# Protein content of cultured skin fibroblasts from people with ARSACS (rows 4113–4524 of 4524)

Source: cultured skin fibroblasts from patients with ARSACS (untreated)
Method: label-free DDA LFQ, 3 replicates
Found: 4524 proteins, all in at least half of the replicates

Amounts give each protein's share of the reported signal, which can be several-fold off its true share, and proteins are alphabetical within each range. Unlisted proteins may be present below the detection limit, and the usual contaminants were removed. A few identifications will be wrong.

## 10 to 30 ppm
ACOX2; ADAM17; AIFM2; AKAP11; ANAPC1; APBB1; ARMC1; ASDURF; ATAD3B; ATRX; B4GAT1; BOLA1; CALHM5; CANT1; CAPN7; CCDC51; CDK9; CERS5; CMPK2.
COL4A1; CRNKL1; CTPS2; CUX1; CYB5R2; DDX52; DIS3L2; DNAAF10; DOCK1; DTNBP1; ERCC1; ERCC4; EXOSC8; FADS1; FAM210B; FAM234A; FAM8A1; FLAD1; G6PC3.
GALNT1; GAS6; GPHN; GPSM1; GRN; HEATR5A; HEMK2; ISY1; ITSN2; KIF20A; KIF3A; KIF3B; KIFAP3; KIRREL1; KLC4; KLHL21; KTI12; LDAH; LGALS9.
LPGAT1; LRBA; LRSAM1; LRWD1; MEPCE; Mgu; MLH1; MPP1; MRPL20; MRPS14; MZT2B/MZT2A; NEO1; NOL10; NOMO1; NOP9; OASL; OTUD4; P4HA3; PAK1.
PCCA; PLXNA1; POLA2; POLR1G; PPP1R10; PPP4R3A; PRCC; PTGR2; PTRH1; RABGAP1L; RAF1; RAMAC/RAMACL; RARS2; RBM15; RBM34; RBM5; RFT1; RIOK1; RNF40.
RTF1; SHMT1; SLC29A1; SNTB1; SPDL1; STARD7; SYDE1; TAMM41; TCEAL4; TGFBR2; TOR4A; TP53BP2; TRIM33; TUBGCP4; UBE2C; USP11; USP13; WASF3; WDR70.
XPC; XPO6; XRCC1; ZDHHC5; ZFP36L1; ZNF330.

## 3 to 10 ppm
ABCC4; ABCD1; ABHD5; ACSF2; ADAM9; AFF4; ALDH3B1/ALDH3B2; ALDH6A1; AMOTL2; ANAPC4; ANK2; ANKHD1; ARHGAP10; ARHGAP21; ARID1B; ARMC8; ATG101; ATP9A; AURKB; AVEN; AVL9; AXL; B4GALT4; BAZ1A; BIRC2; BLOC1S2.
BLTP1; BORCS6; BRAF; BRAT1; BTAF1; C17orf75; C1GALT1; C8orf82; C9orf78; CAMLG; CARNMT1; CASKIN2; CASP2; CASP8; CDC42EP4; CDK12; CDK6; CENPB; CENPE; CEP43; CHCHD6; CHST3; CLK3; CNOT8; CPEB3/CPEB2; CRTC3.
CSNK1G1; CTNNAL1; CWC15; CWC27; CXorf38; DDB2; DDX3Y; DENND4C; DGKQ; DHX57; DIDO1; DNAJC16; DNAJC21; DOLPP1; DTNB/DTNA; DVL3; DYM; ELP6; ERCC5; EXD2; EXOSC1; EXT2; FABP3; FADS3; FBLN1; FBXL18.
FBXO3; FBXO38; FER; FHIP2B; FHL3; FLYWCH2; FMNL2; FNBP1; FNBP1L; FRMD4A; FRMD8; FYTTD1; GALM; GAP43; GATB; GGACT; GHDC; GNG10/DNAJC25; GPALPP1; GPATCH8; GPN1; GRB10; GSDMD; GTF2E1; GTF2H4; GXYLT1.
HAX1; HMMR; HS2ST1; HSF1; HSPA4L; INTS1; INTS13; INTS6; IP6K1; IRAK1; JAK1; KANK1; KCTD5; KIFC1; LDLRAP1; LIMK1; LIMS2; LSG1; LTBP1; LZTR1; MACO1; MADD; MAEA; MAN2C1; MANBAL; MARK3.
MBD3; MBOAT2; MED20; MED23; MEF2D/MEF2C; MFSD5; MICAL3; MIER1; MKKS; MMAA; MORC3; MPG; MPHOSPH8; MRPL21; MRPL22; MSH3; MTCL2; MTMR10; MYPN; N4BP1; NAA35; NAAA; NACC1; NAV3; NBN; NCAPD3.
NCAPG2; NCBP3; NEDD1; NEFM/INA; NGDN; NR2C2AP; NRG1; NUF2; OCIAD2; OGFOD1; OPLAH; ORC2; ORC3; OTULIN; PAK4; PANK2/PANK3; PARD3; PBX1; PDCD4; PDZD8; PEX16; PHETA2; PIGG; PIGQ; PIK3CB; PNKP.
POGZ; POLD1; POM121C/POM121/POM121B; PPP1R13L; PPP2R3A; PPP2R5A; PPP2R5B; PREPL; PRIM2; PRPF38B; PTBP3; RAB24; RALGAPB; RBBP6; RENBP; RFC1; RFK; RFLNA; RHBDD1; RICTOR; RIMOC1; RMND5A; RNASEL; RNF7; RNGTT; RPP25L.
RPRD2; RRP15; RSF1; RUFY3; SARM1; SCARF2; SCLY; SCRN3; SEPTIN6; SIK3; SIPA1L3; SLC39A6; SLC8A1; SMAD2/SMAD3; SMARCAD1; SMG1; SMPD4; SNX29; SNX33; SPATS2; STAMBP; STK11IP; STK32C/STK32A/STK32B; STX1B; SUGP1; SUPV3L1.
SZT2; TAB2; TANC2; TASOR; TBC1D10A; TBC1D22A; TBCK; TEP1; TEX2; THADA; THOC7; TIMM21; TMEM200A; TMEM209; TOMM5; TPCN1; TRAPPC10; TRMT5; TSC1; TSPYL5; TTC28; TTC39B; TTC39C; TTC5; TUT7; UPRT.
USP25; UTP20; UTP25; UXT; VIRMA; VLDLR; WAPL; WASF1; WDFY3; WDR33; WDR4; WDR46; XAB2; YRDC; YTHDC2; ZC2HC1A; ZC3H13; ZC3HC1; ZFAND5; ZFYVE19; ZNF148.

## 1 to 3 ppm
ABCB7; DHX8; HIP1R; INTS4; ITPR2; MID1; NFX1; NGLY1; SCAF1; SESTD1; TUT1.